== Sus scrofa LUC7L3 (LUC7 like 3 pre-mRNA splicing factor) ==

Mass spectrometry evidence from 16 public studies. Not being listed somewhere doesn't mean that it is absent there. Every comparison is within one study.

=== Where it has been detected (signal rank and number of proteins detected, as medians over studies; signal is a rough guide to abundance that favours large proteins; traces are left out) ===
* cecum — #500 of 3500 (1 study)
* ileum — #670 of 3300 (1 study)
* endometrium — #840 of 5100 (1 study)
* peripheral blood mononuclear cells — #650 of 2800 (1 study)
* duodenum — #880 of 3500 (1 study)
* longissimus dorsi muscle — #1100 of 5100 (1 study)
* pancreatic ductal organoids — #1400 of 8300 (1 study)
* granulosa cells — #960 of 3700 (2 studies, 920 to 1000)
* jejunum — #1000 of 3500 (1 study)
* stomach fundus — #1300 of 2400 (1 study)
* anterior pituitary cells — #2100 of 6400 (1 study)
* airway leukocytes — #1400 of 2400 (1 study)
* distal colon — #1600 of 3200 (1 study)
* pancreas — #2300 of 6500 (2 studies, 2200 to 2400)
* lung — #1900 of 4200 (2 studies, 1400 to 2400)
* lung — #2300 of 4600 (1 study)
* lung lower lobe — #2000 of 3200 (1 study)
* liver — #2800 of 5600 (1 study)
* proximal colon — #2200 of 3500 (1 study)
* pituitary gland — #4000 of 6400 (1 study)